**Protein abundance in human AC16 cardiomyocyte-derived cells engineered for SARS-CoV-2 infection, mock-infected and infected cells combined [1-256 of 4368]**

AC16 is a proliferating human cell line made by fusing adult ventricular cardiomyocytes with a transformed fibroblast line, and it is used as a cardiac cell model. The cells were modified to support SARS-CoV-2 infection. Mock-infected and infected cultures were profiled together.

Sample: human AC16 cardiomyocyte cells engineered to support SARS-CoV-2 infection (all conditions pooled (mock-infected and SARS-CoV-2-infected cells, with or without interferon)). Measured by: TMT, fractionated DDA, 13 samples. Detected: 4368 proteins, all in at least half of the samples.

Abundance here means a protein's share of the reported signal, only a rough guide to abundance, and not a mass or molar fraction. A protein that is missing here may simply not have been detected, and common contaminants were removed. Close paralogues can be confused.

AHNAK (Neuroblast differentiation-associated protein AHNAK): 1.5%; MYH9 (Myosin-9): 1.2%; FLNA (Filamin-A): 0.89%; VIM (Vimentin): 0.79%; FLNC (Filamin-C): 0.69%; ENO1 (Alpha-enolase): 0.69%; ACTB (Actin, cytoplasmic 1): 0.66%; PKM (Pyruvate kinase PKM): 0.59%; HSPA8 (Heat shock cognate 71 kDa protein): 0.56%; PLEC (Plectin): 0.53%; TLN1 (Talin-1): 0.52%; GAPDH (Glyceraldehyde-3-phosphate dehydrogenase): 0.5%; HSP90AA1 (Heat shock protein HSP 90-alpha): 0.44%; EEF2 (Elongation factor 2): 0.41%.
HSPA1B/HSPA1A (Heat shock 70 kDa protein 1B): 0.41%; ACTN4 (Alpha-actinin-4): 0.38%; FLNB (Filamin-B): 0.37%; HSPA5 (Endoplasmic reticulum chaperone BiP): 0.37%; EEF1A1/EEF1A1P5 (Elongation factor 1-alpha 1): 0.36%; PGK1 (Phosphoglycerate kinase 1): 0.36%; TPI1 (Triosephosphate isomerase): 0.35%; ALDOA (Fructose-bisphosphate aldolase A): 0.34%; HSP90B1 (Endoplasmin): 0.32%; SPTAN1 (Spectrin alpha chain, non-erythrocytic 1): 0.32%; SPTBN1 (Spectrin beta chain, non-erythrocytic 1): 0.31%; ANXA2/ANXA2P2 (Annexin A2): 0.3%; HSPD1 (60 kDa heat shock protein, mitochondrial): 0.3%; LMNA (Prelamin-A/C): 0.3%.
CFL1 (Cofilin-1): 0.29%; NCL (Nucleolin): 0.29%; VCP (Transitional endoplasmic reticulum ATPase): 0.27%; FN1 (Fibronectin): 0.26%; DYNC1H1 (Cytoplasmic dynein 1 heavy chain 1): 0.26%; MAP1B (Microtubule-associated protein 1B): 0.26%; MAP4 (Microtubule-associated protein 4): 0.26%; HNRNPU (Heterogeneous nuclear ribonucleoprotein U): 0.25%; MSN (Moesin): 0.25%; TUBB4B (Tubulin beta-4B chain): 0.25%; VCL (Vinculin): 0.25%; HSP90AB1 (Heat shock protein HSP 90-beta): 0.24%; PDIA3 (Protein disulfide-isomerase A3): 0.24%; TUBA1B (Tubulin alpha-1B chain): 0.24%.
PRKDC (DNA-dependent protein kinase catalytic subunit): 0.23%; RRBP1 (Ribosome-binding protein 1): 0.23%; P4HB (Protein disulfide-isomerase): 0.23%; PPIA (Peptidyl-prolyl cis-trans isomerase A): 0.22%; STIP1 (Stress-induced-phosphoprotein 1): 0.22%; ANXA1 (Annexin A1): 0.21%; HSPA9 (Stress-70 protein, mitochondrial): 0.21%; HNRNPA2B1 (Heterogeneous nuclear ribonucleoproteins A2/B1): 0.21%; IQGAP1 (Ras GTPase-activating-like protein IQGAP1): 0.21%; CLTC (Clathrin heavy chain 1): 0.21%; PFN1 (Profilin-1): 0.21%; HSPA4 (Heat shock 70 kDa protein 4): 0.21%; CKAP4 (Cytoskeleton-associated protein 4): 0.2%; ACTN1 (Alpha-actinin-1): 0.19%.
CCT8 (T-complex protein 1 subunit theta): 0.19%; CALR (Calreticulin): 0.19%; PGAM1 (Phosphoglycerate mutase 1): 0.19%; HDLBP (Vigilin): 0.19%; HSPH1 (Heat shock protein 105 kDa): 0.19%; LGALS1 (Galectin-1): 0.18%; PLS3 (Plastin-3): 0.18%; HNRNPA1 (Heterogeneous nuclear ribonucleoprotein A1): 0.18%; CALD1 (Caldesmon 1): 0.18%; CCT3 (T-complex protein 1 subunit gamma): 0.18%; H4C1 (Histone H4): 0.18%; XRCC6 (X-ray repair cross-complementing protein 6): 0.18%; TKT (Transketolase): 0.17%; PABPC1/PABPC3 (Polyadenylate-binding protein 1): 0.17%.
WDR1 (WD repeat-containing protein 1): 0.17%; NPM1 (Nucleophosmin): 0.17%; HNRNPR (Heterogeneous nuclear ribonucleoprotein R): 0.17%; CANX (Calnexin): 0.17%; PRDX1 (Peroxiredoxin-1): 0.16%; HNRNPM (Heterogeneous nuclear ribonucleoprotein M): 0.16%; CAP1 (Adenylyl cyclase-associated protein 1): 0.16%; HMGB1 (High mobility group protein B1): 0.16%; SFPQ (Splicing factor, proline- and glutamine-rich): 0.16%; RPL5 (Large ribosomal subunit protein uL18): 0.16%; H2BC4/H2BC13/H2BC14/… (Histone H2B type 1-C/E/F/G/I): 0.16%; YWHAE (14-3-3 protein epsilon): 0.16%; HNRNPC (Heterogeneous nuclear ribonucleoproteins C1/C2): 0.16%; PARP1 (Poly [ADP-ribose] polymerase 1): 0.15%.
RPL7A (Large ribosomal subunit protein eL8): 0.15%; CCT5 (T-complex protein 1 subunit epsilon): 0.15%; H1-2 (Histone H1.2): 0.15%; TAGLN (Transgelin): 0.15%; LDHA (L-lactate dehydrogenase A chain): 0.15%; CCT2 (T-complex protein 1 subunit beta): 0.15%; EPRS1 (Bifunctional glutamate/proline--tRNA ligase): 0.14%; LMNB1 (Lamin-B1): 0.14%; ATP5F1A (ATP synthase F(1) complex subunit alpha, mitochondrial): 0.14%; CALM3/CALM2/CALM1 (Calmodulin-3): 0.14%; RPS8 (Small ribosomal subunit protein eS8): 0.14%; ACE2 (Angiotensin-converting enzyme 2): 0.14%; HSPB1 (Heat shock protein beta-1): 0.14%; EIF4A1 (Eukaryotic initiation factor 4A-I): 0.14%.
SSB (Lupus La protein): 0.14%; CALU (Calumenin): 0.14%; SERBP1 (SERPINE1 mRNA-binding protein 1): 0.14%; RPS3 (Small ribosomal subunit protein uS3): 0.14%; PDIA4 (Protein disulfide-isomerase A4): 0.14%; MKI67 (Proliferation marker protein Ki-67): 0.14%; PA2G4 (Proliferation-associated protein 2G4): 0.14%; ACTC1/ACTA1 (Actin, alpha cardiac muscle 1): 0.14%; TPR (Nucleoprotein TPR): 0.14%; EIF4G1 (Eukaryotic translation initiation factor 4 gamma 1): 0.14%; ACLY (ATP-citrate synthase): 0.14%; PLIN3 (Perilipin-3): 0.14%; SERPINH1 (Serpin H1): 0.14%; RAN (GTP-binding nuclear protein Ran): 0.13%.
NUDC (Nuclear migration protein nudC): 0.13%; NUMA1 (Nuclear mitotic apparatus protein 1): 0.13%; MATR3 (Matrin-3): 0.13%; RPL3 (Large ribosomal subunit protein uL3): 0.13%; IMPDH2 (Inosine-5'-monophosphate dehydrogenase 2): 0.13%; ANLN (Anillin): 0.13%; YWHAZ (14-3-3 protein zeta/delta): 0.13%; ANXA6 (Annexin A6): 0.13%; KIF5B (Kinesin-1 heavy chain): 0.13%; EIF5A/EIF5AL1 (Eukaryotic translation initiation factor 5A-1): 0.13%; SYNCRIP (Heterogeneous nuclear ribonucleoprotein Q): 0.13%; TRIM28 (Transcription intermediary factor 1-beta): 0.12%; HNRNPD (Heterogeneous nuclear ribonucleoprotein D0): 0.12%; NME2 (Nucleoside diphosphate kinase B): 0.12%.
RPS4X/RPS4Y1/RPS4Y2 (Small ribosomal subunit protein eS4, X isoform): 0.12%; GDI2 (Rab GDP dissociation inhibitor beta): 0.12%; NONO (Non-POU domain-containing octamer-binding protein): 0.12%; ATP5F1B (ATP synthase F(1) complex subunit beta, mitochondrial): 0.12%; GANAB (Neutral alpha-glucosidase AB): 0.12%; CLIC4 (Chloride intracellular channel protein 4): 0.12%; KHSRP (Far upstream element-binding protein 2): 0.12%; rep (Replicase polyprotein 1ab) from Severe acute respiratory syndrome coronavirus 2: 0.12%; TMSB4X (Thymosin beta-4): 0.12%; RPS3A (Small ribosomal subunit protein eS1): 0.12%; DDX21 (Nucleolar RNA helicase 2): 0.12%; HNRNPL (Heterogeneous nuclear ribonucleoprotein L): 0.12%; AARS1 (Alanine--tRNA ligase, cytoplasmic): 0.12%; TUFM (Elongation factor Tu, mitochondrial): 0.12%.
FASN (Fatty acid synthase): 0.12%; CORO1C (Coronin-1C): 0.12%; GPI (Glucose-6-phosphate isomerase): 0.11%; AKAP12 (A-kinase anchor protein 12): 0.11%; DHX9 (ATP-dependent RNA helicase A): 0.11%; RPSA (Small ribosomal subunit protein uS2): 0.11%; MDH2 (Malate dehydrogenase, mitochondrial): 0.11%; VDAC1 (Non-selective voltage-gated ion channel VDAC1): 0.11%; EIF3A (Eukaryotic translation initiation factor 3 subunit A): 0.11%; SMC2 (Structural maintenance of chromosomes protein 2): 0.11%; RANBP2 (E3 SUMO-protein ligase RanBP2): 0.11%; TAGLN2 (Transgelin-2): 0.11%; MTHFD1 (C-1-tetrahydrofolate synthase, cytoplasmic): 0.11%; ILF3 (Interleukin enhancer-binding factor 3): 0.11%.
FKBP4 (Peptidyl-prolyl cis-trans isomerase FKBP4): 0.11%; SND1 (Staphylococcal nuclease domain-containing protein 1): 0.11%; LDHB (L-lactate dehydrogenase B chain): 0.11%; HNRNPK (Heterogeneous nuclear ribonucleoprotein K): 0.11%; YARS1 (Tyrosine--tRNA ligase, cytoplasmic): 0.11%; CSRP1 (Cysteine and glycine-rich protein 1): 0.11%; PPIB (Peptidyl-prolyl cis-trans isomerase B): 0.11%; KTN1 (Kinectin): 0.11%; UBA1 (Ubiquitin-like modifier-activating enzyme 1): 0.11%; PSIP1 (PC4 and SFRS1-interacting protein): 0.11%; PRKCSH (Glucosidase 2 subunit beta): 0.11%; ITGB1 (Integrin beta-1): 0.11%; HNRNPH1 (Heterogeneous nuclear ribonucleoprotein H): 0.11%; LIMA1 (LIM domain and actin-binding protein 1): 0.11%.
DDX1 (ATP-dependent RNA helicase DDX1): 0.11%; RPL23A (Large ribosomal subunit protein uL23): 0.11%; TPM1 (Tropomyosin 1): 0.1%; CCT7 (T-complex protein 1 subunit eta): 0.1%; DDX5 (Probable ATP-dependent RNA helicase DDX5): 0.1%; RPL10A (Large ribosomal subunit protein uL1): 0.1%; CAPZB (F-actin-capping protein subunit beta): 0.1%; PFKP (ATP-dependent 6-phosphofructokinase, platelet type): 0.1%; EZR (Ezrin): 0.1%; RPL17 (Large ribosomal subunit protein uL22): 0.1%; EEF1D (Elongation factor 1-delta): 0.1%; RPL4 (Large ribosomal subunit protein uL4): 0.1%; MYOF (Myoferlin): 0.1%; TXN (Thioredoxin): 0.1%.
SMC3 (Structural maintenance of chromosomes protein 3): 0.1%; CCT6A (T-complex protein 1 subunit zeta): 0.1%; EEF1B2 (Elongation factor 1-beta): 0.1%; LARS1 (Leucine--tRNA ligase, cytoplasmic): 0.099%; CKAP5 (Cytoskeleton-associated protein 5): 0.099%; MCM4 (DNA replication licensing factor MCM4): 0.099%; MYH10 (Myosin-10): 0.099%; HADHA (Trifunctional enzyme subunit alpha, mitochondrial): 0.098%; RPS27A/UBC (Ubiquitin-ribosomal protein eS31 fusion protein): 0.098%; CTNNA1 (Catenin alpha-1): 0.097%; TCP1 (T-complex protein 1 subunit alpha): 0.097%; TMPO (Lamina-associated polypeptide 2, isoform alpha): 0.097%; CLIC1 (Chloride intracellular channel protein 1): 0.097%; TPM4 (Tropomyosin alpha-4 chain): 0.097%.
CACYBP (Calcyclin-binding protein): 0.096%; SMC4 (Structural maintenance of chromosomes protein 4): 0.096%; HNRNPUL2 (Heterogeneous nuclear ribonucleoprotein U-like protein 2): 0.096%; NASP (Nuclear autoantigenic sperm protein): 0.096%; CCT4 (T-complex protein 1 subunit delta): 0.096%; RPL9 (Large ribosomal subunit protein uL6): 0.096%; RANGAP1 (Ran GTPase-activating protein 1): 0.095%; IMMT (MICOS complex subunit MIC60): 0.095%; RPL7 (Large ribosomal subunit protein uL30): 0.095%; GSN (Gelsolin): 0.095%; PSMC5 (26S proteasome regulatory subunit 8): 0.094%; SEPTIN7 (Septin-7): 0.094%; FHL2 (Four and a half LIM domains protein 2): 0.094%; PDIA6 (Protein disulfide-isomerase A6): 0.093%.
CNN3 (Calponin-3): 0.093%; PPP2R1A (Serine/threonine-protein phosphatase 2A 65 kDa regulatory subunit A alpha isoform): 0.093%; COPA (Coatomer subunit alpha): 0.092%; TCOF1 (Treacle protein): 0.092%; RPS2 (Small ribosomal subunit protein uS5): 0.091%; LMNB2 (Lamin-B2): 0.091%; GSTP1 (Glutathione S-transferase P): 0.09%; P4HA1 (Prolyl 4-hydroxylase subunit alpha-1): 0.09%; STRAP (Serine-threonine kinase receptor-associated protein): 0.09%; G6PD (Glucose-6-phosphate 1-dehydrogenase): 0.09%; HNRNPA3 (Heterogeneous nuclear ribonucleoprotein A3): 0.089%; S (Spike glycoprotein) from Severe acute respiratory syndrome coronavirus 2: 0.089%; ACTR3 (Actin-related protein 3): 0.089%; STMN1 (Stathmin): 0.089%.
RACK1 (Small ribosomal subunit protein RACK1): 0.089%; TOP2A (DNA topoisomerase 2-alpha): 0.088%; RPLP0/RPLP0P6 (Large ribosomal subunit protein uL10): 0.087%; GART (Trifunctional purine biosynthetic protein adenosine-3): 0.087%; PHGDH (D-3-phosphoglycerate dehydrogenase): 0.087%; DPYSL2 (Dihydropyrimidinase-related protein 2): 0.087%; CTTN (Src substrate cortactin): 0.086%; MCM3 (DNA replication licensing factor MCM3): 0.086%; ATP1A1 (Sodium/potassium-transporting ATPase subunit alpha-1): 0.086%; NAP1L1 (Nucleosome assembly protein 1-like 1): 0.086%; HDGF (Hepatoma-derived growth factor): 0.086%; EEF1G (Elongation factor 1-gamma): 0.086%; TUBB (Tubulin beta chain): 0.085%; RPL24 (Large ribosomal subunit protein eL24): 0.085%.
PDCD6IP (Programmed cell death 6-interacting protein): 0.085%; TNC (Tenascin): 0.084%; FUBP1 (Far upstream element-binding protein 1): 0.084%; PPP1R12A (Protein phosphatase 1 regulatory subunit 12A): 0.084%; CDC37 (Hsp90 co-chaperone Cdc37): 0.084%; KPNB1 (Importin subunit beta-1): 0.084%; TPM3 (Tropomyosin 3): 0.083%; GARS1 (Glycine--tRNA ligase): 0.083%; RPL8 (Large ribosomal subunit protein uL2): 0.082%; SNRNP200 (U5 small nuclear ribonucleoprotein 200 kDa helicase): 0.082%; KLC1 (Kinesin light chain 1): 0.082%; CSDE1 (Cold shock domain-containing protein E1): 0.081%; PARK7 (Parkinson disease protein 7): 0.081%; TXNRD1 (Thioredoxin reductase 1, cytoplasmic): 0.081%.
MCM7 (DNA replication licensing factor MCM7): 0.08%; MACROH2A1 (Core histone macro-H2A.1): 0.08%; HNRNPA0 (Heterogeneous nuclear ribonucleoprotein A0): 0.08%; MDH1 (Malate dehydrogenase, cytoplasmic): 0.079%.

The proteins near the top are mostly cytoskeletal and adhesion proteins, including vimentin, filamins, talin and fibronectin, plus glycolytic enzymes. Sarcomeric proteins do not feature among them, which reflects the dividing, fibroblast-like character of this line. The SARS-CoV-2 nucleoprotein ranks high because infected cultures are included.